## DNAJC19, DnaJ heat shock protein family (Hsp40) member C19, Macaca fascicularis

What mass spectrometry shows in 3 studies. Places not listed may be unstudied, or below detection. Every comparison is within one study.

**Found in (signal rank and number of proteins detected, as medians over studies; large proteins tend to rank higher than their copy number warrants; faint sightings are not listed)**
  liver  no. 2100 of 4300 (1 study)
  cerebral cortex  no. 3600 of 5300 (1 study)

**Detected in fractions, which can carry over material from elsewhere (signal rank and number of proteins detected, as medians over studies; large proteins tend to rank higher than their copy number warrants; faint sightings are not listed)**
  cerebral cortex, synaptosomes  no. 2100 of 7900 (1 study)